## PRY2 – Protein PRY2 in Saccharomyces cerevisiae

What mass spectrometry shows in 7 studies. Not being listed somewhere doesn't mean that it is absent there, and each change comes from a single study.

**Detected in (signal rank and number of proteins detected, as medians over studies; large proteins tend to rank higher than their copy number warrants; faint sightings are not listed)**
colonies	no. 1200 of 2500 (1 study)

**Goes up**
wild-type Saccharomyces cerevisiae cells grown in SCD medium | tunicamycin (2 h) vs untreated | quantified only in WT tunicamycin 2 h (n=4)
wild-type Saccharomyces cerevisiae cells grown in SCD medium | tunicamycin (4 h) vs untreated, in rpn4 deletion cells | quantified only in rpn4 tunicamycin 4 h (n=4)
BY4741 yeast cells | NatB catalytic subunit (naa20) knockout vs wild type, both in synthetic complete medium at 30 °C | 1.6× (n=4)
Saccharomyces cerevisiae cells | 42 °C for 60 min vs 25 °C, Hsf1-depleted Msn2/4-deleted cells | quantified only in Mutant pellet 42C (n=3)
clarified lysate of Saccharomyces cerevisiae BY4742 cells from log-phase culture | desiccated and rehydrated soluble fraction vs total lysate | 1.6× (n=3)
whole-cell homogenate of Saccharomyces cerevisiae (strain SSY122) cells grown in SCD medium | 8 mM DTT (2 h) vs untreated | quantified only in DTT (n=3)
whole-cell homogenate of Saccharomyces cerevisiae (strain SSY122) cells grown in SCD medium | 2 ug/ml tunicamycin (3 h) vs untreated | quantified only in tunicamycin (n=3)

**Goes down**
whole cells of Saccharomyces cerevisiae strain BY4741 | oleate vs glucose as carbon source | quantified only in glucose (n=4)